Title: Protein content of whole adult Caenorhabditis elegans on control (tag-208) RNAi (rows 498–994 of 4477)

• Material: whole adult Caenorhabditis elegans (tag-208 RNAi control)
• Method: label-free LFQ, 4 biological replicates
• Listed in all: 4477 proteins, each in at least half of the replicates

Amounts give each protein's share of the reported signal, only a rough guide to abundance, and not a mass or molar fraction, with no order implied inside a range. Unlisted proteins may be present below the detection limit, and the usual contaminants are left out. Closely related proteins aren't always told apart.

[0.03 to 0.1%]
• aass-1 (AminoAdipate-Semialdehyde Synthase homolog)
• acbp-3 (Acyl-CoA-binding protein homolog 3)
• acdh-10 (Probable medium-chain specific acyl-CoA dehydrogenase 10, mitochondrial)
• acly-2 (ATP-citrate synthase)
• adh-5 (Alcohol dehydrogenase class-3)
• alh-12 (ALdehyde deHydrogenase)
• alh-3 (10-formyltetrahydrofolate dehydrogenase)
• atad-3 (ATPase family AAA domain-containing protein 3)
• bckd-1A (2-oxoisovalerate dehydrogenase subunit alpha, mitochondrial)
• bckd-1b (Branched Chain Keto acid Dehydrogenase e1 (E1) subunit)
• C05C10.3 (Probable succinyl-CoA:3-ketoacid coenzyme A transferase, mitochondrial)
• C06G3.5 (adenosine deaminase)
• C29F7.3 (UMP-CMP kinase 1)
• C39D10.7 (Chitin-binding type-2 domain-containing protein)
• C45B2.1 (Neuropeptide-Like Protein)
• cand-1 (Cullin-associated NEDD8-dissociated protein 1)
• cdc-37 (Probable Hsp90 co-chaperone cdc37)
• cdc-48.1 (Transitional endoplasmic reticulum ATPase homolog 1)
• CELE_D1086.10 (Salivary glue protein Sgs-3-like)
• CELE_E04F6.8 (Cuticle protein)
• CELE_F21D5.1 (Phosphoacetylglucosamine mutase)
• CELE_F44E5.1 (ATP synthase subunit e, mitochondrial)
• CELE_F45H10.3 (NADH dehydrogenase [ubiquinone] 1 alpha subcomplex subunit 7)
• CELE_F57F4.4 (Bacterial colonization factor)
• CELE_K03E5.2 (CaLponIn-liKe proteins)
• CELE_K12C11.1 (Xaa-Pro dipeptidase)
• CELE_T03F1.11 (EF-hand domain-containing protein)
• CELE_Y18D10A.11 (Dynein regulatory complex subunit 4)
• CELE_Y71H2AM.11 (Peptidase M20 dimerisation domain-containing protein)
• CELE_ZC373.2 (Secreted protein)
• cif-1 (COP9/Signalosome and eIF3 complex-shared subunit 1)
• cox-6A (Cytochrome c oxidase subunit 6A, mitochondrial)
• cox-6b (Cytochrome OXidase assembly protein)
• cpr-6 (Cathepsin B-like cysteine proteinase 6)
• cpt-2 (Carnitine Palmitoyl Transferase)
• csq-1 (Calsequestrin)
• cth-2 (Putative cystathionine gamma-lyase 2)
• dbt-1 (Lipoamide acyltransferase component of branched-chain alpha-keto acid dehydrogenase complex, mitochondrial)
• dkc-1 (Putative H/ACA ribonucleoprotein complex subunit 4)
• eef-1B.1 (Probable elongation factor 1-beta/1-delta 1)
• eel-1 (Enhancer of EfL-1 mutant phenotype)
• F40A3.3 (Phosphatidylethanolamine-binding protein homolog F40A3.3)
• famh-136 (FAM161 homolog famh-136)
• fat-2 (Delta(12) fatty acid desaturase fat-2)
• gcst-1 (Aminomethyltransferase)
• gmpr-1 (GMP reductase)
• golg-4 (GOLGi associated coiled-coil protein homolog)
• gpx-2 (Glutathione peroxidase 2)
• gsr-1 (Glutathione reductase, mitochondrial)
• gst-27 (Glutathione S-Transferase)
• gst-7 (Probable glutathione S-transferase 7)
• his-3 (Histone H2A)
• hsp-12.2 (Heat shock protein Hsp-12.2)
• K12H4.7 (Putative serine protease K12H4.7)
• kdp-1 (KASH (Klarsicht/ANC-1/Syne Homology) Domain Protein)
• kynu-1 (Kynureninase)
• laf-1 (ATP-dependent RNA helicase laf-1)
• lbp-2 (Fatty acid-binding protein homolog 2)
• ldp-1 (Lipid droplet localized protein)
• let-2 (Collagen alpha-2(IV) chain)
• lin-53 (Probable histone-binding protein lin-53)
• lpd-5 (LiPid Depleted)
• map-2 (Methionine aminopeptidase 2)
• maph-1.1 (Microtubule-associated protein homolog maph-1.1)
• mca-3 (Calcium-transporting ATPase)
• mccc-2 (Probable methylcrotonoyl-CoA carboxylase beta chain, mitochondrial)
• mtrr-1 (Methionine synthase reductase)
• nduf-5 (NADH Ubiquinone oxidoreductase Fe-S protein)
• nduf-6 (Probable NADH dehydrogenase [ubiquinone] iron-sulfur protein 6, mitochondrial)
• nkb-1 (Sodium/potassium-transporting ATPase subunit beta-1)
• nmt-1 (Probable glycylpeptide N-tetradecanoyltransferase)
• npp-9 (Nuclear Pore complex Protein)
• nra-4 (Nicotinic receptor-associated protein 4)
• nucb-1 (NUCleoBindin homolog)
• nucl-1 (Nucleolin homolog 1)
• pas-1 (Proteasome subunit alpha type-6)
• pas-3 (Proteasome subunit alpha type-4)
• pas-7 (Proteasome subunit alpha type-3)
• pbs-6 (Proteasome subunit beta type-1)
• perm-4 (PERMeable eggshell)
• phb-1 (Mitochondrial prohibitin complex protein 1)
• ppm-1.A (Protein phosphatase ppm-1.A)
• rad-23 (UV excision repair protein RAD23)
• ril-1 (RNAi-Induced Longevity)
• rpl-27 (Large ribosomal subunit protein eL27)
• rpl-30 (Ribosomal Protein, Large subunit)
• rpl-36A (Large ribosomal subunit protein eL42)
• rpn-9 (Proteasome Regulatory Particle, Non-ATPase-like)
• rpt-2 (Probable 26S proteasome regulatory subunit 4)
• rpt-4 (Probable 26S proteasome regulatory subunit 10B)
• rpt-6 (26S proteasome regulatory subunit 8)
• rsp-3 (Probable splicing factor, arginine/serine-rich 3)
• sec-24.1 (Yeast SEC homolog)
• sec-61 (Yeast SEC homolog)
• spat-2 (Suppressor of PAr-Two defect)
• ssp-9 (Sperm-specific class P protein 9/11)
• T22D1.3 (Inosine-5'-monophosphate dehydrogenase)
• T28D9.1 (Uncharacterized protein T28D9.1)
• tba-7 (Tubulin alpha chain)
• trap-1 (TRanslocon-Associated Protein)
• ttr-16 (Transthyretin-like protein 16)
• txdc-12.1 (ThioredoXin Domain Containing protein homolog)
• ubh-4 (Ubiquitin carboxyl-terminal hydrolase ubh-4)
• ubxn-1 (UBX domain-containing protein 1)
• ucr-2.1 (Ubiquinol-Cytochrome c oxidoReductase complex)
• ucr-2.2 (Ubiquinol-Cytochrome c oxidoReductase complex)
• vbh-1 (Vasa-and Belle-like Helicase)
• vha-14 (V-type proton ATPase subunit D)
• vps-32.1 (Related to yeast Vacuolar Protein Sorting factor)
• wago-1 (Argonaute protein wago-1)

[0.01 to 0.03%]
• aagr-3 (Acid Alpha Glucosidase Relate)
• aagr-4 (Acid Alpha Glucosidase Relate)
• abce-1 (ABC transporter, class E)
• abcf-3 (ABC transporter, class F)
• acdh-11 (Acyl-CoA dehydrogenase family member 11)
• acdh-3 (Acyl CoA DeHydrogenase)
• acdh-7 (Acyl CoA DeHydrogenase)
• acdh-9 (Acyl CoA DeHydrogenase)
• acly-1 (Probable ATP-citrate synthase)
• acs-13 (Fatty Acid CoA Synthetase family)
• acs-19 (Acetyl-coenzyme A synthetase)
• acs-4 (Fatty Acid CoA Synthetase family)
• acs-5 (Fatty Acid CoA Synthetase family)
• ads-1 (Alkyldihydroxyacetonephosphate synthase)
• adsl-1 (Adenylosuccinate lyase)
• ahsa-1 (Activator of HSp90 (HSP90) Atpase (ATPase) activity homolog)
• akap-1 (KH domain-containing protein akap-1)
• alh-13 (Probable delta-1-pyrroline-5-carboxylate synthase)
• alh-4 (Aldehyde dehydrogenase)
• alh-6 (ALdehyde deHydrogenase)
• alx-1 (Apoptosis-linked gene 2-interacting protein X 1)
• aly-3 (Ref/ALY RNA export adaptor family)
• ampd-1 (AMP deaminase)
• amph-1 (AMPHiphysin homolog)
• app-1 (Xaa-Pro aminopeptidase app-1)
• arf-3 (ADP-Ribosylation Factor related)
• arp-1 (Actin-Related Proteins)
• asg-2 (Probable ATP synthase subunit g 2, mitochondrial)
• asp-4 (Aspartic protease 4)
• asp-6 (Aspartic protease 6)
• atic-1 (5-Aminoimidazole-4-carboxamide ribonucleotide formylTransferase/IMP Cyclohydrolase homolog)
• atln-1 (ATLastiN (Endoplasmic reticulum GTPase) related)
• atn-1 (Alpha-actinin, sarcomeric)
• atx-2 (Ataxin-2 homolog)
• B0250.5 (Probable 3-hydroxyisobutyrate dehydrogenase, mitochondrial)
• B0334.3 (2-hydroxyacyl-CoA lyase)
• B0491.5 (Complex I-B14.7)
• baf-1 (Barrier-to-autointegration factor 1)
• bag-1 (BAG family molecular chaperone regulator 1)
• bbln-1 (Bublin coiled-coil protein)
• bcat-1 (Branched-chain-amino-acid aminotransferase, cytosolic)
• C02D5.4 (Glutathione S-transferase omega)
• C05D11.1 (Uncharacterized protein C05D11.1)
• C06A6.4 (Aminoacylase)
• C11D2.7 (PUA domain-containing protein)
• C15H9.9 (Protein sleepless)
• C16A3.4 (C2H2-type domain-containing protein)
• C18B2.5 (G domain-containing protein)
• C27H6.8 (MYG1 protein C27H6.8)
• C32D5.8 (protein-disulfide reductase)
• C34B2.8 (NADH dehydrogenase [ubiquinone] 1 alpha subcomplex subunit 13)
• C36A4.4 (Probable UDP-N-acetylglucosamine pyrophosphorylase)
• C37C3.2 (Eukaryotic translation initiation factor 5)
• cah-3 (Putative carbonic anhydrase 3)
• cap-1 (F-actin-capping protein subunit alpha)
• cas-1 (Adenylyl cyclase-associated protein)
• cbd-1 (Chitin-binding domain protein cbd-1)
• CELE_D1086.11 (DUF19 domain-containing protein)
• CELE_E02D9.1 (K Homology domain-containing protein)
• CELE_E04F6.9 (Periplasmic protein)
• CELE_F13G3.10 (Nascent polypeptide-associated complex subunit alpha-like UBA domain-containing protein)
• CELE_F17E9.4 (TransThyretin-Related family domain)
• CELE_F28B4.3 (C-type LECtin)
• CELE_F40F8.5 (Expressed conserved protein)
• CELE_F42G8.10 (NADH dehydrogenase [ubiquinone] 1 beta subcomplex subunit 11, mitochondrial)
• CELE_F46H5.7 (AMPK1_CBM domain-containing protein)
• CELE_F48E8.3 (fumarate reductase (NADH))
• CELE_F53F4.11 (Ribosomal L1 domain-containing protein)
• CELE_F55A11.1 (EF-hand domain-containing protein)
• CELE_F55B11.2 (DUF19 domain-containing protein)
• CELE_K07E3.4 (formate--tetrahydrofolate ligase)
• CELE_K08D12.3 (CCHC-type domain-containing protein)
• CELE_K09E2.3 (DUF1513 domain-containing protein)
• CELE_R06C1.4 (RRM domain-containing protein)
• CELE_R07E4.3 (Cytochrome b-c1 complex subunit 8)
• CELE_R193.2 (VWFA domain-containing protein)
• CELE_R31.2 (Ubiquitin-like domain-containing protein)
• CELE_T04A8.7 (1,4-alpha-glucan branching enzyme)
• CELE_T07C4.3 (ANK_REP_REGION domain-containing protein)
• CELE_T08G11.1 (Vacuolar protein sorting-associated protein 13)
• CELE_T09B4.8 (Alanine--glyoxylate aminotransferase 2, mitochondrial)
• CELE_T14G8.3 (Hypoxia up-regulated protein 1)
• CELE_T19B10.2 (DUF19 domain-containing protein)
• CELE_T24H7.2 (Hypoxia up-regulated protein 1)
• CELE_VF13D12L.3 (Malate dehydrogenase)
• CELE_W05H9.1 (Lysosome-Related Organelle protein)
• CELE_W07E11.1 (glutamate synthase (NADH))
• CELE_Y38E10A.22 (Armadillo-type protein)
• CELE_Y39G8B.1 (NADP-dependent oxidoreductase domain-containing protein)
• CELE_Y44A6D.2 (Antitoxin)
• CELE_Y48G8AL.5 (tRNA (cytosine(34)-C(5))-methyltransferase)
• CELE_Y51H1A.3 (NADH dehydrogenase [ubiquinone] 1 beta subcomplex subunit 8, mitochondrial)
• CELE_Y53G8AL.2 (NADH dehydrogenase [ubiquinone] 1 alpha subcomplex subunit 9, mitochondrial)
• CELE_Y54F10AR.1 (Phosphatidylinositol transfer protein N-terminal domain-containing protein)
• CELE_Y54H5A.1 (Glutamate-rich WD repeat-containing protein 1)
• CELE_Y55F3AM.13 (FH2 domain-containing protein)
• CELE_Y56A3A.19 (Acyl carrier protein)
• CELE_Y63D3A.7 (NADH dehydrogenase [ubiquinone] 1 alpha subcomplex subunit 2)
• CELE_Y65B4A.6 (RNA helicase)
• CELE_Y66D12A.9 (Proteasome activator complex subunit 3)
• CELE_Y69E1A.5 (Phosphatidylethanolamine-binding protein)
• CELE_Y71H10B.1 (Cytosolic purine 5'-nucleotidase)
• CELE_Y75B8A.7 (U3 small nucleolar ribonucleoprotein protein MPP10)
• CELE_ZK1321.4 (PDZ domain-containing protein)
• CELE_ZK550.3 (Peptidase M3A/M3B catalytic domain-containing protein)
• CELE_ZK809.3 (NADH dehydrogenase [ubiquinone] 1 beta subcomplex subunit 6)
• CELE_ZK909.3 (Guanosine-3',5'-bis(diphosphate) 3'-pyrophosphohydrolase MESH1)
• cisd-1 (CDGSH Iron Sulfur Domain protein homolog)
• col-106 (COLlagen)
• col-119 (COLlagen)
• col-178 (COLlagen)
• col-184 (COLlagen)
• col-8 (Cuticle collagen 8)
• copb-1 (Coatomer subunit beta)
• copd-1 (Probable coatomer subunit delta)
• copg-1 (Probable coatomer subunit gamma)
• cox-4 (Cytochrome OXidase assembly protein)
• cox-5b (Cytochrome OXidase assembly protein)
• cox-6c (Cytochrome OXidase assembly protein)
• cpg-1 (Chondroitin proteoglycan 1)
• cpg-2 (Chondroitin proteoglycan-2)
• cpi-2 (Cystatin cpi-2)
• cpn-1 (CPN-1)
• cpr-5 (Cathepsin B-like cysteine proteinase 5)
• cpz-1 (Cathepsin Z-1)
• ctl-1 (Catalase-2)
• cysl-1 (Cysteine synthase 1)
• cytb-5.1 (YTochrome B)
• cytb-5.2 (YTochrome B)
• daf-22 (Non-specific lipid-transfer protein-like 2)
• daf-41 (Co-chaperone protein daf-41)
• dao-5 (Nucleolar protein dao-5)
• deb-1 (Vinculin)
• dhs-12 (DeHydrogenases, Short chain)
• dhs-6 (DeHydrogenases, Short chain)
• dlc-1 (Dynein light chain 1, cytoplasmic)
• dlst-1 (DihydroLipoamide S-SuccinylTransferase)
• dnj-11 (DNaJ domain (Prokaryotic heat shock protein))
• dnj-12 (DNaJ domain (Prokaryotic heat shock protein))
• dnj-13 (DNaJ domain (Prokaryotic heat shock protein))
• dnj-19 (DNaJ domain (Prokaryotic heat shock protein))
• dohh-1 (Deoxyhypusine hydroxylase)
• dpf-5 (Dipeptidyl Peptidase Four (IV) family)
• dpt-1 (Dipeptidyl peptidase 3)
• dpy-11 (DumPY: shorter than wild-type)
• dpy-18 (Prolyl 4-hydroxylase subunit alpha-1)
• dpy-30 (Dosage compensation protein dpy-30)
• dsc-4 (Microsomal triglyceride transfer protein homolog)
• dss-1 (Probable 26S proteasome complex subunit dss-1)
• dur-1 (Dauer Up-Regulated)
• ech-5 (Enoyl-CoA Hydratase)
• eftu-2 (Elongation Factor TU family)
• egl-4 (cGMP-dependent protein kinase egl-4)
• eif-1 (Eukaryotic Initiation Factor)
• eif-2A (Eukaryotic translation initiation factor 2A)
• eif-2gamma (Eukaryotic Initiation Factor)
• eif-3.D (Eukaryotic translation initiation factor 3 subunit D)
• eif-3.E (Eukaryotic translation initiation factor 3 subunit E)
• eif-3.F (Eukaryotic translation initiation factor 3 subunit F)
• eif-3.G (Eukaryotic translation initiation factor 3 subunit G)
• eif-3.H (Eukaryotic translation initiation factor 3 subunit H)
• eif-3.I (Eukaryotic translation initiation factor 3 subunit I)
• eif-3.K (Eukaryotic translation initiation factor 3 subunit K)
• elb-1 (ELongin B)
• erfa-1 (Eukaryotic peptide chain release factor subunit 1)
• erfa-3 (Eukaryotic Release FActor homolog)
• F07F6.4 (Uncharacterized protein F07F6.4)
• F26H9.5 (Probable phosphoserine aminotransferase)
• F27D4.4 (Zinc finger CCCH domain-containing protein 15 homolog)
• F33H2.3 (Acidic leucine-rich nuclear phosphoprotein 32-related protein 1)
• F37H8.5 (GILT-like protein F37H8.5)
• F38B2.4 (Adenylate kinase isoenzyme 1)
• F49C12.11 (Translation machinery-associated protein 7 homolog)
• F54D5.7 (Probable glutaryl-CoA dehydrogenase, mitochondrial)
• far-6 (Fatty Acid/Retinol binding protein)
• fars-1 (Phenylalanyl Amino-acyl tRNA Synthetase)
• fat-1 (Omega-3 fatty acid desaturase fat-1)
• fkb-1 (Peptidylprolyl isomerase)
• fln-2 (FiLamiN (Actin binding protein) homolog)
• fubl-2 (K Homology domain-containing protein)
• gale-1 (UDP-glucose 4-epimerase)
• gana-1 (GAlactosidase/N-Acetylgalactosaminidase)
• garr-1 (Probable H/ACA ribonucleoprotein complex subunit 1-like protein)
• gas-1 (Probable NADH dehydrogenase [ubiquinone] iron-sulfur protein 2, mitochondrial)
• gcsh-2 (Glycine cleavage system H protein)
• gei-15 (GEX Interacting protein)
• gfat-2 (Glutamine-Fructose 6-phosphate AminoTransferase homolog)
• gfm-1 (Elongation factor G, mitochondrial)
• gld-1 (Female germline-specific tumor suppressor gld-1)
• glh-4 (ATP-dependent RNA helicase glh-4)
• glrx-10 (Glutaredoxin-1)
• glrx-3 (Glutaredoxin 3)
• glrx-5 (Glutaredoxin)
• gmps-1 (Probable GMP synthase [glutamine-hydrolyzing])
• got-2.1 (Aspartate aminotransferase)
• gpb-1 (Guanine nucleotide-binding protein subunit beta-1)
• gpc-2 (G Protein, Gamma subunit)
• gpdh-2 (Probable glycerol-3-phosphate dehydrogenase 2)
• gpdh-3 (Probable glycerol-3-phosphate dehydrogenase, mitochondrial)
• grd-10 (GRounDhog (Hedgehog-like family))
• grd-13 (GRounDhog (Hedgehog-like family))
• grd-5 (GRounDhog (Hedgehog-like family))
• gsp-2 (Serine/threonine-protein phosphatase PP1-beta)
• gspd-1 (Glucose-6-phosphate 1-dehydrogenase)
• gst-26 (Glutathione S-Transferase)
• gsy-1 (Glycogen [starch] synthase)
• gyg-2 (GlYcoGenin like)
• hadb-1 (Probable 3-ketoacyl-CoA thiolase)
• hars-1 (Histidine--tRNA ligase)
• hcp-1 (HoloCentric chromosome binding Protein)
• hcp-2 (HoloCentric chromosome binding Protein)
• hecd-1 (E3 ubiquitin-protein ligase hecd-1)
• him-4 (High Incidence of Males (Increased X chromosome loss))
• hmg-1.1 (HMG box domain-containing protein)
• hmg-12 (High mobility group protein hmg-12)
• hpo-18 (ATP synthase subunit epsilon, mitochondrial)
• hpo-19 (NADH-cytochrome b5 reductase)
• hpo-29 (N-alpha-acetyltransferase 16, NatA auxiliary subunit)
• hprt-1 (Hypoxanthine phosphoribosyltransferase)
• hrpk-1 (Heterogeneous nuclear ribonucleoprotein K homolog)
• hsp-75 (Heat Shock Protein)
• htz-1 (Histone H2A.V)
• ida-1 (Receptor-type tyrosine-protein phosphatase-like ida-1)
• idh-2 (Isocitrate dehydrogenase)
• ife-1 (Eukaryotic translation initiation factor 4E-1)
• ife-3 (Eukaryotic translation initiation factor 4E-3)
• iffb-1 (Eukaryotic translation initiation factor eIF5B)
• ile-1 (ERGIC-53-like protein)
• ima-2 (Importin subunit alpha-2)
• immt-2 (MICOS complex subunit MIC60-2)
• inos-1 (INOsitol-3-phosphate Synthase)
• ivd-1 (Isovaleryl-CoA dehydrogenase)
• kin-2 (cAMP-dependent protein kinase regulatory subunit)
• kin-3 (Casein kinase II subunit alpha)
• klc-2 (Kinesin light chain)
• lbp-3 (Fatty acid-binding protein homolog 3)
• ldh-1 (L-lactate dehydrogenase)
• lec-9 (Galectin)
• let-418 (Protein let-418)
• let-711 (CCR4-NOT transcription complex subunit let-711)
• let-92 (Serine/threonine-protein phosphatase 2A catalytic subunit)
• letm-1 (LETM1 (Leucine zipper, EF-hand, TransMembrane mitochondrial protein) homolog)
• lys-4 (LYSozyme)
• manf-1 (Mesencephalic astrocyte-derived neurotrophic factor homolog)
• maoc-1 (MAO-C-like dehydratase domain)
• maph-1.2 (Microtubule-Associated Protein Homolog)
• marb-1 (Mitochondrial Associated RiBonuclease homolog)
• math-33 (Ubiquitin carboxyl-terminal hydrolase)
• mce-1 (Methylmalonyl-CoA Epimerase)
• mcm-3 (DNA helicase)
• men-1 (Malic enzyme)
• mif-2 (MIF-like protein mif-2)
• mlc-7 (Myosin Light Chain)
• mlp-1 (MLP/CRP family (Muscle LIM Protein/Cysteine-rich Protein))
• mmcm-1 (Probable methylmalonyl-CoA mutase, mitochondrial)
• mrpl-12 (Mitochondrial Ribosomal Protein, Large)
• mrps-26 (Mitochondrial Ribosomal Protein, Small)
• mtch-1 (MiTochondrial Carrier Homolog)
• mup-4 (Transmembrane matrix receptor MUP-4)
• myo-5 (MYOsin heavy chain structural genes)
• ndua-12 (Probable NADH dehydrogenase [ubiquinone] 1 alpha subcomplex subunit 12)
• ndua-5 (Probable NADH dehydrogenase [ubiquinone] 1 alpha subcomplex subunit 5)
• ndub-7 (NADH dehydrogenase [ubiquinone] 1 beta subcomplex subunit 7)
• ngp-1 (Nucleolar GTP-binding protein 2)
• nkb-3 (Probable sodium/potassium-transporting ATPase subunit beta-3)
• nog-1 (Nucleolar GTP-binding protein 1)
• nola-3 (Putative H/ACA ribonucleoprotein complex subunit 3)
• nos-3 (NanOS related)
• nova-1 (NOVA kh (KH) homology domain homolog)
• npp-11 (Nuclear Pore complex Protein)
• nst-1 (Guanine nucleotide-binding protein-like 3 homolog)
• nsun-1 (26S rRNA (cytosine-C(5))-methyltransferase nsun-1)
• nud-1 (Aspergillus NUclear Division related)
• nuo-1 (NADH dehydrogenase [ubiquinone] flavoprotein 1, mitochondrial)
• nuo-2 (NADH Ubiquinone Oxidoreductase)
• ogdh-2 (Probable 2-oxoadipate dehydrogenase complex component E1 homolog)
• ost-1 (SPARC)
• pah-1 (Phenylalanine-4-hydroxylase)
• pas-2 (Proteasome subunit alpha type-2)
• pbs-2 (Proteasome subunit beta type)
• pbs-4 (Proteasome subunit beta type-2)
• pbs-5 (Proteasome subunit pbs-5)
• pcbd-1 (Putative pterin-4-alpha-carbinolamine dehydratase)
• pcn-1 (Proliferating cell nuclear antigen)
• pfd-1 (Probable prefoldin subunit 1)
• pfd-3 (Probable prefoldin subunit 3)
• pfd-4 (Probable prefoldin subunit 4)
• pfk-1.1 (ATP-dependent 6-phosphofructokinase 1)
• pfkb-1.1 (6-phosphofructo-2-kinase domain-containing protein)
• pfn-2 (Profilin-2)
• pgl-3 (Guanyl-specific ribonuclease pgl-3)
• plk-1 (Serine/threonine-protein kinase plk-1)
• pmp-5 (Peroxisomal Membrane Protein related)
• pod-1 (Coronin-7)
• ppm-2 (Probable protein phosphatase 2C T23F11.1)
• pqn-87 (Prion-like-(Q/N-rich)-domain-bearing protein)
• prp-19 (Pre-mRNA-processing factor 19)
• prp-21 (Pre-RNA processing 21)
• prp-8 (Pre-mRNA-splicing factor 8 homolog)
• puf-12 (Pumilio domain-containing protein 12)
• R53.4 (Putative ATP synthase subunit f, mitochondrial)
• rab-1 (RAB family)
• rab-11.1 (Ras-related protein rab-11.1)
• ran-3 (Regulator of chromosome condensation)
• rnp-4 (RNA-binding protein rnp-4)
• rnr-1 (Ribonucleoside-diphosphate reductase large subunit)
• rop-1 (RNA-binding protein RO60)
• rpa-1 (Probable replication factor A 73 kDa subunit)
• rpac-19 (Probable DNA-directed RNA polymerases I and III subunit RPAC2)
• rpb-6 (Probable DNA-directed RNA polymerases I, II, and III subunit RPABC2)
• rpl-37A (Large ribosomal subunit protein eL43)
• rpn-10 (26S proteasome non-ATPase regulatory subunit 4)
• rpn-11 (26S proteasome non-ATPase regulatory subunit 14)
• rpn-12 (26S proteasome non-ATPase regulatory subunit 8)
• rpn-13 (Proteasomal ubiquitin receptor ADRM1 homolog)
• rpn-6.1 (Probable 26S proteasome regulatory subunit rpn-6.1)
• rpn-7 (26S proteasome non-ATPase regulatory subunit 6)
• rps-25 (Small ribosomal subunit protein eS25)
• rsp-1 (Probable splicing factor, arginine/serine-rich 1)
• ruvb-1 (RuvB-like 1)
• sao-1 (Suppressor of aph-1)
• sar-1 (Small COPII coat GTPase SAR1)
• sax-7 (Sensory AXon guidance)
• scpl-4 (Mitochondrial import inner membrane translocase subunit TIM50)
• sdhb-1 (Succinate dehydrogenase [ubiquinone] iron-sulfur subunit, mitochondrial)
• sec-23 (Yeast SEC homolog)
• skr-1 (Skp1-related protein)
• skr-2 (Skp1-related protein)
• skr-3 (Skp1-related protein)
• snb-1 (Synaptobrevin-1)
• snr-1 (Small nuclear ribonucleoprotein Sm D3)
• snrp-200 (U5 small nuclear ribonucleoprotein 200 kDa helicase)
• sod-2 (Superoxide dismutase [Mn] 1, mitochondrial)
• spd-5 (Spindle-defective protein 5)
• spg-7 (AFG3-like protein spg-7)
• spl-1 (Sphingosine-1-phosphate lyase)
• spr-2 (Suppressor of presenilin-2)
• sptl-1 (Serine palmitoyltransferase 1)
• sql-1 (Suppressor of gpa-3QL dye-filling defect)
• sqv-4 (UDP-glucose 6-dehydrogenase)
• ssp-16 (Sperm-specific class P protein 16)
• sucg-1 (Succinate--CoA ligase [GDP-forming] subunit beta, mitochondrial)
• sucl-2 (Succinate--CoA ligase)
• swsn-1 (SWI/SNF nucleosome remodeling complex component)
• T27F2.1 (Uncharacterized protein T27F2.1)
• tba-4 (Tubulin alpha chain)
• tbca-1 (Tubulin-specific chaperone A)
• tbcb-1 (Tubulin-specific chaperone B)
• tcer-1 (TransCription Elongation Regulator homolog)
• tin-44 (Probable mitochondrial import inner membrane translocase subunit tin-44)
• tln-1 (Talin)
• tnc-2 (Troponin C, isoform 2)
• tni-1 (Troponin I 1)
• top-2 (DNA topoisomerase 2 top-2)
• tost-1 (Protein tost-1)
• tppp-1 (Tubulin polymerization-promoting protein homolog)
• trap-4 (TRanslocon-Associated Protein)
• tsfm-1 (Elongation factor Ts, mitochondrial)
• tth-1 (Thymosin beta)
• ttn-1 (Titin homolog)
• ttr-15 (Transthyretin-like protein 15)
• ttr-51 (TransThyretin-Related family domain)
• txdc-12.2 (ThioredoXin Domain Containing protein homolog)
• txl-1 (ThioredoXin-Like)
• ubc-18 (Ubiquitin-conjugating enzyme E2 ubc-18)
• ufm-1 (Ubiquitin-fold modifier 1)
• uggt-1 (UDP-Glucose Glycoprotein glucosylTransferase)
• unc-116 (Kinesin heavy chain)
• unc-60 (Actin-depolymerizing factor 2, isoform c)
• unc-89 (Muscle M-line assembly protein unc-89)
• usp-14 (Ubiquitin carboxyl-terminal hydrolase 14)
• usp-5 (Ubiquitinyl hydrolase 1)
• vha-16 (V-type proton ATPase subunit)
• vha-6 (V-type proton ATPase 116 kDa subunit a 3)
• vha-9 (Probable V-type proton ATPase subunit F)
• vpr-1 (Major sperm protein)
• W03F9.1 (Zinc finger protein ZPR1 homolog)
• wago-4 (Argonaute protein wago-4)
• wah-1 (Worm AIF (Apoptosis inducing factor) Homolog)
• wars-1 (Tryptophanyl(W) Amino-acyl tRNA Synthetase)
• xdh-1 (Xanthine DeHydrogenase homolog)
• Y39B6A.33 (Ribosome biogenesis protein NOP53)
• Y54F10AM.8 (Putative phospholipase B-like 3)
• yars-1 (Tyrosine--tRNA ligase)
• zig-12 (2 (Zwei) IG domain protein)
• ZK512.7 (Uncharacterized protein ZK512.7)
• ZK632.9 (Uncharacterized protein ZK632.9)